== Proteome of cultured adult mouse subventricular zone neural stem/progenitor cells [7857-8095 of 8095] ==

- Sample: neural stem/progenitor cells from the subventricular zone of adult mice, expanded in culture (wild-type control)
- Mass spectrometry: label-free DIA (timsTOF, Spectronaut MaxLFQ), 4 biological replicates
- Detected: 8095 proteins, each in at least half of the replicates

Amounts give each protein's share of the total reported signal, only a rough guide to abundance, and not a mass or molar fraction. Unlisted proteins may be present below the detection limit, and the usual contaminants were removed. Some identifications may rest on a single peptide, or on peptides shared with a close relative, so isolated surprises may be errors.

{"Symbol": "Fmnl3", "Share (ppm)": 0.43, "Found in": "4/4"}
{"Symbol": "Gtf2ird1", "Share (ppm)": 0.43, "Found in": "4/4"}
{"Symbol": "Pcsk1n", "Share (ppm)": 0.43, "Found in": "4/4"}
{"Symbol": "Reps2", "Share (ppm)": 0.43, "Found in": "4/4"}
{"Symbol": "Kctd9", "Share (ppm)": 0.43, "Found in": "3/4"}
{"Symbol": "Mfsd8", "Share (ppm)": 0.42, "Found in": "4/4"}
{"Symbol": "Zc3h8", "Share (ppm)": 0.42, "Found in": "4/4"}
{"Symbol": "Plekhh2", "Share (ppm)": 0.42, "Found in": "4/4"}
{"Symbol": "Gpr137", "Share (ppm)": 0.42, "Found in": "4/4"}
{"Symbol": "Klhl8", "Share (ppm)": 0.41, "Found in": "2/4"}
{"Symbol": "Rbl2", "Share (ppm)": 0.41, "Found in": "3/4"}
{"Symbol": "Map6d1", "Share (ppm)": 0.41, "Found in": "3/4"}
{"Symbol": "Ofd1", "Share (ppm)": 0.41, "Found in": "4/4"}
{"Symbol": "Slc2a8", "Share (ppm)": 0.41, "Found in": "4/4"}
{"Symbol": "Srek1ip1", "Share (ppm)": 0.41, "Found in": "4/4"}
{"Symbol": "Hs6st2", "Share (ppm)": 0.41, "Found in": "4/4"}
{"Symbol": "Polh", "Share (ppm)": 0.4, "Found in": "4/4"}
{"Symbol": "Zmat5", "Share (ppm)": 0.4, "Found in": "4/4"}
{"Symbol": "Cox16", "Share (ppm)": 0.4, "Found in": "4/4"}
{"Symbol": "Idua", "Share (ppm)": 0.4, "Found in": "4/4"}
{"Symbol": "Alkbh1", "Share (ppm)": 0.4, "Found in": "4/4"}
{"Symbol": "Hyls1", "Share (ppm)": 0.4, "Found in": "4/4"}
{"Symbol": "Tmem101", "Share (ppm)": 0.4, "Found in": "3/4"}
{"Symbol": "Tagln", "Share (ppm)": 0.4, "Found in": "2/4"}
{"Symbol": "Gpbp1l1", "Share (ppm)": 0.4, "Found in": "3/4"}
{"Symbol": "Cdh6", "Share (ppm)": 0.4, "Found in": "3/4"}
{"Symbol": "Lrrc75a", "Share (ppm)": 0.4, "Found in": "4/4"}
{"Symbol": "Camk2n2", "Share (ppm)": 0.4, "Found in": "4/4"}
{"Symbol": "Sanbr", "Share (ppm)": 0.39, "Found in": "4/4"}
{"Symbol": "Fbxl8", "Share (ppm)": 0.39, "Found in": "4/4"}
{"Symbol": "Pgam2", "Share (ppm)": 0.39, "Found in": "4/4"}
{"Symbol": "Fam13a", "Share (ppm)": 0.39, "Found in": "3/4"}
{"Symbol": "Ugcg", "Share (ppm)": 0.39, "Found in": "4/4"}
{"Symbol": "Atf6b", "Share (ppm)": 0.39, "Found in": "3/4"}
{"Symbol": "Lyset", "Share (ppm)": 0.38, "Found in": "4/4"}
{"Symbol": "Eml3", "Share (ppm)": 0.38, "Found in": "4/4"}
{"Symbol": "Nbeal2", "Share (ppm)": 0.38, "Found in": "4/4"}
{"Symbol": "Fitm2", "Share (ppm)": 0.38, "Found in": "3/4"}
{"Symbol": "Znf382", "Share (ppm)": 0.38, "Found in": "4/4"}
{"Symbol": "Nadsyn1", "Share (ppm)": 0.37, "Found in": "4/4"}
{"Symbol": "Slc9a8", "Share (ppm)": 0.37, "Found in": "4/4"}
{"Symbol": "Cenps", "Share (ppm)": 0.37, "Found in": "4/4"}
{"Symbol": "Zc3h10", "Share (ppm)": 0.37, "Found in": "4/4"}
{"Symbol": "Snx29", "Share (ppm)": 0.37, "Found in": "3/4"}
{"Symbol": "Clec2l", "Share (ppm)": 0.37, "Found in": "4/4"}
{"Symbol": "Shc1", "Share (ppm)": 0.37, "Found in": "4/4"}
{"Symbol": "Gfap", "Share (ppm)": 0.36, "Found in": "4/4"}
{"Symbol": "Bhlhe40", "Share (ppm)": 0.36, "Found in": "4/4"}
{"Symbol": "Sh3bgrl2", "Share (ppm)": 0.36, "Found in": "4/4"}
{"Symbol": "Phospho1", "Share (ppm)": 0.36, "Found in": "3/4"}
{"Symbol": "Ninl", "Share (ppm)": 0.36, "Found in": "4/4"}
{"Symbol": "Fgf1", "Share (ppm)": 0.35, "Found in": "4/4"}
{"Symbol": "Pigb", "Share (ppm)": 0.35, "Found in": "4/4"}
{"Symbol": "Qsox1", "Share (ppm)": 0.35, "Found in": "4/4"}
{"Symbol": "Churc1", "Share (ppm)": 0.35, "Found in": "4/4"}
{"Symbol": "Rad9a", "Share (ppm)": 0.35, "Found in": "4/4"}
{"Symbol": "Dcaf15", "Share (ppm)": 0.35, "Found in": "4/4"}
{"Symbol": "Zc2hc1a", "Share (ppm)": 0.34, "Found in": "4/4"}
{"Symbol": "Rbbp8", "Share (ppm)": 0.34, "Found in": "4/4"}
{"Symbol": "Map3k2", "Share (ppm)": 0.34, "Found in": "4/4"}
{"Symbol": "Gpr89", "Share (ppm)": 0.34, "Found in": "4/4"}
{"Symbol": "Pex5l", "Share (ppm)": 0.34, "Found in": "2/4"}
{"Symbol": "Pou3f1", "Share (ppm)": 0.34, "Found in": "4/4"}
{"Symbol": "Znf467", "Share (ppm)": 0.34, "Found in": "4/4"}
{"Symbol": "Anks6", "Share (ppm)": 0.34, "Found in": "4/4"}
{"Symbol": "Sgo1", "Share (ppm)": 0.34, "Found in": "4/4"}
{"Symbol": "Bbx", "Share (ppm)": 0.33, "Found in": "4/4"}
{"Symbol": "Ubqln3", "Share (ppm)": 0.33, "Found in": "2/4"}
{"Symbol": "Spsb4", "Share (ppm)": 0.33, "Found in": "4/4"}
{"Symbol": "Znf354a/Znf354b", "Share (ppm)": 0.33, "Found in": "4/4"}
{"Symbol": "Cramp1", "Share (ppm)": 0.32, "Found in": "3/4"}
{"Symbol": "Dact3", "Share (ppm)": 0.32, "Found in": "4/4"}
{"Symbol": "Pde7b", "Share (ppm)": 0.32, "Found in": "3/4"}
{"Symbol": "Psmb9", "Share (ppm)": 0.32, "Found in": "4/4"}
{"Symbol": "Taf1c", "Share (ppm)": 0.32, "Found in": "4/4"}
{"Symbol": "Tspan13", "Share (ppm)": 0.32, "Found in": "4/4"}
{"Symbol": "Rcan3", "Share (ppm)": 0.32, "Found in": "4/4"}
{"Symbol": "Tshz3", "Share (ppm)": 0.32, "Found in": "4/4"}
{"Symbol": "Lgr4", "Share (ppm)": 0.32, "Found in": "4/4"}
{"Symbol": "Cdc25c", "Share (ppm)": 0.32, "Found in": "4/4"}
{"Symbol": "Bmper", "Share (ppm)": 0.31, "Found in": "4/4"}
{"Symbol": "Pm20d2", "Share (ppm)": 0.31, "Found in": "4/4"}
{"Symbol": "Rad54b", "Share (ppm)": 0.31, "Found in": "4/4"}
{"Symbol": "Unc50", "Share (ppm)": 0.31, "Found in": "4/4"}
{"Symbol": "Axin2", "Share (ppm)": 0.31, "Found in": "4/4"}
{"Symbol": "Slc29a3", "Share (ppm)": 0.31, "Found in": "4/4"}
{"Symbol": "Katnal2", "Share (ppm)": 0.31, "Found in": "4/4"}
{"Symbol": "Sel1l3", "Share (ppm)": 0.31, "Found in": "4/4"}
{"Symbol": "Abcc10", "Share (ppm)": 0.31, "Found in": "4/4"}
{"Symbol": "Dnaaf9", "Share (ppm)": 0.3, "Found in": "3/4"}
{"Symbol": "Znf580", "Share (ppm)": 0.3, "Found in": "4/4"}
{"Symbol": "Pde4a", "Share (ppm)": 0.3, "Found in": "4/4"}
{"Symbol": "Dok1", "Share (ppm)": 0.29, "Found in": "4/4"}
{"Symbol": "Myt1", "Share (ppm)": 0.29, "Found in": "4/4"}
{"Symbol": "Dgkb", "Share (ppm)": 0.29, "Found in": "3/4"}
{"Symbol": "Inpp4b", "Share (ppm)": 0.29, "Found in": "4/4"}
{"Symbol": "Ulk1", "Share (ppm)": 0.29, "Found in": "4/4"}
{"Symbol": "Rhod", "Share (ppm)": 0.29, "Found in": "4/4"}
{"Symbol": "Rims2", "Share (ppm)": 0.29, "Found in": "4/4"}
{"Symbol": "Sntb1", "Share (ppm)": 0.29, "Found in": "4/4"}
{"Symbol": "Anapc16", "Share (ppm)": 0.29, "Found in": "4/4"}
{"Symbol": "Rhoj", "Share (ppm)": 0.29, "Found in": "3/4"}
{"Symbol": "Cgas", "Share (ppm)": 0.28, "Found in": "4/4"}
{"Symbol": "Senp5", "Share (ppm)": 0.28, "Found in": "4/4"}
{"Symbol": "Tmem50a", "Share (ppm)": 0.28, "Found in": "4/4"}
{"Symbol": "Paxx", "Share (ppm)": 0.28, "Found in": "4/4"}
{"Symbol": "Zfta", "Share (ppm)": 0.28, "Found in": "4/4"}
{"Symbol": "Arv1", "Share (ppm)": 0.28, "Found in": "3/4"}
{"Symbol": "Myl4", "Share (ppm)": 0.28, "Found in": "4/4"}
{"Symbol": "Kat2b", "Share (ppm)": 0.28, "Found in": "4/4"}
{"Symbol": "Mycb", "Share (ppm)": 0.28, "Found in": "4/4"}
{"Symbol": "Olfm1", "Share (ppm)": 0.28, "Found in": "3/4"}
{"Symbol": "Mier2", "Share (ppm)": 0.27, "Found in": "4/4"}
{"Symbol": "Fastk", "Share (ppm)": 0.27, "Found in": "4/4"}
{"Symbol": "Znf704", "Share (ppm)": 0.27, "Found in": "4/4"}
{"Symbol": "Smim20", "Share (ppm)": 0.27, "Found in": "4/4"}
{"Symbol": "Fktn", "Share (ppm)": 0.27, "Found in": "4/4"}
{"Symbol": "Hmgn2", "Share (ppm)": 0.27, "Found in": "4/4"}
{"Symbol": "Tob2", "Share (ppm)": 0.26, "Found in": "4/4"}
{"Symbol": "Ppp1r3f", "Share (ppm)": 0.26, "Found in": "4/4"}
{"Symbol": "Chst10", "Share (ppm)": 0.26, "Found in": "4/4"}
{"Symbol": "Homer2", "Share (ppm)": 0.26, "Found in": "4/4"}
{"Symbol": "Rab11fip5", "Share (ppm)": 0.26, "Found in": "4/4"}
{"Symbol": "Zfp69", "Share (ppm)": 0.25, "Found in": "4/4"}
{"Symbol": "Ippk", "Share (ppm)": 0.25, "Found in": "4/4"}
{"Symbol": "Tmem179b", "Share (ppm)": 0.25, "Found in": "4/4"}
{"Symbol": "Dnajc30", "Share (ppm)": 0.25, "Found in": "4/4"}
{"Symbol": "Lsm5", "Share (ppm)": 0.25, "Found in": "4/4"}
{"Symbol": "Igf2bp2", "Share (ppm)": 0.24, "Found in": "4/4"}
{"Symbol": "Zbtb3", "Share (ppm)": 0.24, "Found in": "4/4"}
{"Symbol": "Csgalnact2", "Share (ppm)": 0.24, "Found in": "4/4"}
{"Symbol": "Ptp4a3", "Share (ppm)": 0.24, "Found in": "4/4"}
{"Symbol": "Adck2", "Share (ppm)": 0.24, "Found in": "4/4"}
{"Symbol": "Dtl", "Share (ppm)": 0.23, "Found in": "4/4"}
{"Symbol": "Btbd8", "Share (ppm)": 0.23, "Found in": "4/4"}
{"Symbol": "Ttyh1", "Share (ppm)": 0.23, "Found in": "3/4"}
{"Symbol": "Chil3", "Share (ppm)": 0.23, "Found in": "4/4"}
{"Symbol": "Lins1", "Share (ppm)": 0.23, "Found in": "4/4"}
{"Symbol": "Nudt7", "Share (ppm)": 0.23, "Found in": "4/4"}
{"Symbol": "Pou2f1", "Share (ppm)": 0.23, "Found in": "4/4"}
{"Symbol": "Ppm1m", "Share (ppm)": 0.22, "Found in": "4/4"}
{"Symbol": "Apex2", "Share (ppm)": 0.22, "Found in": "4/4"}
{"Symbol": "F3", "Share (ppm)": 0.22, "Found in": "4/4"}
{"Symbol": "Nicn1", "Share (ppm)": 0.22, "Found in": "4/4"}
{"Symbol": "Tceal9", "Share (ppm)": 0.22, "Found in": "4/4"}
{"Symbol": "Thtpa", "Share (ppm)": 0.22, "Found in": "3/4"}
{"Symbol": "Aplp1", "Share (ppm)": 0.22, "Found in": "4/4"}
{"Symbol": "Tmem208", "Share (ppm)": 0.22, "Found in": "4/4"}
{"Symbol": "Hyal1", "Share (ppm)": 0.22, "Found in": "3/4"}
{"Symbol": "Creb3l1", "Share (ppm)": 0.22, "Found in": "4/4"}
{"Symbol": "Chst3", "Share (ppm)": 0.22, "Found in": "4/4"}
{"Symbol": "Stk32c", "Share (ppm)": 0.22, "Found in": "4/4"}
{"Symbol": "Efna3", "Share (ppm)": 0.21, "Found in": "3/4"}
{"Symbol": "Neil3", "Share (ppm)": 0.21, "Found in": "4/4"}
{"Symbol": "Crls1", "Share (ppm)": 0.21, "Found in": "4/4"}
{"Symbol": "Serac1", "Share (ppm)": 0.21, "Found in": "4/4"}
{"Symbol": "Dzip1l", "Share (ppm)": 0.21, "Found in": "4/4"}
{"Symbol": "Rnd3", "Share (ppm)": 0.21, "Found in": "4/4"}
{"Symbol": "Spin4", "Share (ppm)": 0.2, "Found in": "4/4"}
{"Symbol": "Cd302", "Share (ppm)": 0.2, "Found in": "4/4"}
{"Symbol": "Cecr2", "Share (ppm)": 0.2, "Found in": "2/4"}
{"Symbol": "Sh3rf1", "Share (ppm)": 0.2, "Found in": "4/4"}
{"Symbol": "Kdelr2", "Share (ppm)": 0.2, "Found in": "4/4"}
{"Symbol": "Gjc3", "Share (ppm)": 0.19, "Found in": "4/4"}
{"Symbol": "Tpcn1", "Share (ppm)": 0.19, "Found in": "4/4"}
{"Symbol": "Tmem67", "Share (ppm)": 0.19, "Found in": "4/4"}
{"Symbol": "Tram2", "Share (ppm)": 0.19, "Found in": "4/4"}
{"Symbol": "Nhsl2", "Share (ppm)": 0.19, "Found in": "4/4"}
{"Symbol": "Gng7", "Share (ppm)": 0.19, "Found in": "4/4"}
{"Symbol": "Trerf1", "Share (ppm)": 0.19, "Found in": "4/4"}
{"Symbol": "Tmem120b", "Share (ppm)": 0.19, "Found in": "4/4"}
{"Symbol": "Sgip1", "Share (ppm)": 0.18, "Found in": "2/4"}
{"Symbol": "Tlr3", "Share (ppm)": 0.18, "Found in": "4/4"}
{"Symbol": "Atp7a", "Share (ppm)": 0.18, "Found in": "4/4"}
{"Symbol": "Kcnn3", "Share (ppm)": 0.18, "Found in": "3/4"}
{"Symbol": "Acot6", "Share (ppm)": 0.18, "Found in": "4/4"}
{"Symbol": "COA4", "Share (ppm)": 0.17, "Found in": "4/4"}
{"Symbol": "Zfp809", "Share (ppm)": 0.17, "Found in": "4/4"}
{"Symbol": "E2f7", "Share (ppm)": 0.17, "Found in": "4/4"}
{"Symbol": "Myl1/Myl3", "Share (ppm)": 0.17, "Found in": "4/4"}
{"Symbol": "Rbak", "Share (ppm)": 0.17, "Found in": "4/4"}
{"Symbol": "Fnip1", "Share (ppm)": 0.17, "Found in": "3/4"}
{"Symbol": "Tspan31", "Share (ppm)": 0.17, "Found in": "4/4"}
{"Symbol": "Nid2", "Share (ppm)": 0.16, "Found in": "3/4"}
{"Symbol": "Q5XFZ0", "Share (ppm)": 0.16, "Found in": "4/4"}
{"Symbol": "Dedd", "Share (ppm)": 0.16, "Found in": "4/4"}
{"Symbol": "Slf2", "Share (ppm)": 0.15, "Found in": "3/4"}
{"Symbol": "Dhdds", "Share (ppm)": 0.15, "Found in": "2/4"}
{"Symbol": "Nek8", "Share (ppm)": 0.15, "Found in": "4/4"}
{"Symbol": "Cfap97", "Share (ppm)": 0.15, "Found in": "4/4"}
{"Symbol": "Bahcc1", "Share (ppm)": 0.15, "Found in": "4/4"}
{"Symbol": "Csdc2", "Share (ppm)": 0.15, "Found in": "4/4"}
{"Symbol": "Jade1", "Share (ppm)": 0.15, "Found in": "4/4"}
{"Symbol": "Traip", "Share (ppm)": 0.14, "Found in": "2/4"}
{"Symbol": "Klhl17", "Share (ppm)": 0.14, "Found in": "4/4"}
{"Symbol": "Arl13b", "Share (ppm)": 0.14, "Found in": "4/4"}
{"Symbol": "Syngap1", "Share (ppm)": 0.14, "Found in": "4/4"}
{"Symbol": "Pik3ip1", "Share (ppm)": 0.14, "Found in": "2/4"}
{"Symbol": "Tgoln1/Tgoln2", "Share (ppm)": 0.14, "Found in": "4/4"}
{"Symbol": "Zscan12", "Share (ppm)": 0.13, "Found in": "4/4"}
{"Symbol": "Fancl", "Share (ppm)": 0.13, "Found in": "4/4"}
{"Symbol": "Icmt", "Share (ppm)": 0.13, "Found in": "4/4"}
{"Symbol": "Tprn", "Share (ppm)": 0.13, "Found in": "3/4"}
{"Symbol": "Mbtps1", "Share (ppm)": 0.12, "Found in": "4/4"}
{"Symbol": "Marchf7", "Share (ppm)": 0.12, "Found in": "4/4"}
{"Symbol": "Neto1", "Share (ppm)": 0.12, "Found in": "2/4"}
{"Symbol": "Ago3", "Share (ppm)": 0.12, "Found in": "2/4"}
{"Symbol": "Tnfrsf22", "Share (ppm)": 0.12, "Found in": "3/4"}
{"Symbol": "Styx", "Share (ppm)": 0.11, "Found in": "4/4"}
{"Symbol": "Esco1", "Share (ppm)": 0.11, "Found in": "4/4"}
{"Symbol": "Hap1", "Share (ppm)": 0.11, "Found in": "4/4"}
{"Symbol": "Slc17a5", "Share (ppm)": 0.11, "Found in": "4/4"}
{"Symbol": "Tmem183", "Share (ppm)": 0.11, "Found in": "4/4"}
{"Symbol": "Nectin3", "Share (ppm)": 0.11, "Found in": "4/4"}
{"Symbol": "Micall2", "Share (ppm)": 0.1, "Found in": "2/4"}
{"Symbol": "Syngr2", "Share (ppm)": 0.092, "Found in": "4/4"}
{"Symbol": "Nxph1", "Share (ppm)": 0.092, "Found in": "3/4"}
{"Symbol": "Nradd", "Share (ppm)": 0.091, "Found in": "4/4"}
{"Symbol": "Fbxw5", "Share (ppm)": 0.09, "Found in": "3/4"}
{"Symbol": "Slc2a6", "Share (ppm)": 0.077, "Found in": "4/4"}
{"Symbol": "Wnt7a", "Share (ppm)": 0.076, "Found in": "4/4"}
{"Symbol": "Fv4", "Share (ppm)": 0.072, "Found in": "4/4"}
{"Symbol": "Smpd3", "Share (ppm)": 0.068, "Found in": "4/4"}
{"Symbol": "Asb13", "Share (ppm)": 0.063, "Found in": "4/4"}
{"Symbol": "Dact1", "Share (ppm)": 0.061, "Found in": "4/4"}
{"Symbol": "Rnf139", "Share (ppm)": 0.06, "Found in": "3/4"}
{"Symbol": "Kcnmb4", "Share (ppm)": 0.058, "Found in": "4/4"}
{"Symbol": "Skap2", "Share (ppm)": 0.058, "Found in": "4/4"}
{"Symbol": "Q9CX25", "Share (ppm)": 0.057, "Found in": "4/4"}
{"Symbol": "Npdc1", "Share (ppm)": 0.056, "Found in": "2/4"}
{"Symbol": "C1qtnf5", "Share (ppm)": 0.052, "Found in": "3/4"}
{"Symbol": "Tmem106c", "Share (ppm)": 0.051, "Found in": "2/4"}
{"Symbol": "Mt2", "Share (ppm)": 0.05, "Found in": "4/4"}
{"Symbol": "Marchf8", "Share (ppm)": 0.05, "Found in": "4/4"}
{"Symbol": "Asap3", "Share (ppm)": 0.049, "Found in": "2/4"}
{"Symbol": "Ift52", "Share (ppm)": 0.043, "Found in": "3/4"}
{"Symbol": "Angel1", "Share (ppm)": 0.036, "Found in": "3/4"}
{"Symbol": "Cyb5d2", "Share (ppm)": 0.022, "Found in": "2/4"}
{"Symbol": "Mknk2", "Share (ppm)": 0.022, "Found in": "3/4"}